## Asparaginyl-Alanine

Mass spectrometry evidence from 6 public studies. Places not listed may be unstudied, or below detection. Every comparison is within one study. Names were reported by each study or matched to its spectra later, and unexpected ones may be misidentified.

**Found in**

cultured cells (Eggerthella lenta) — 1 study
cultured cells (Fusobacterium nucleatum) — 1 study
jejunum lumen (Homo sapiens) — 1 study
intestinal lumen (Homo sapiens) — 1 study
stool (Homo sapiens) — 1 study
feces (Homo sapiens) — 1 study
cecal contents (Mus musculus) — 1 study
cecal contents (Mus musculus with Eggerthella lenta) — 1 study
large intestine contents (Mus musculus) — 1 study
large intestine contents (Mus musculus with Eggerthella lenta) — 1 study
small intestine contents (Mus musculus) — 1 study
small intestine contents (Mus musculus with Eggerthella lenta) — 1 study
feces (microbial community with Homo sapiens) — 1 study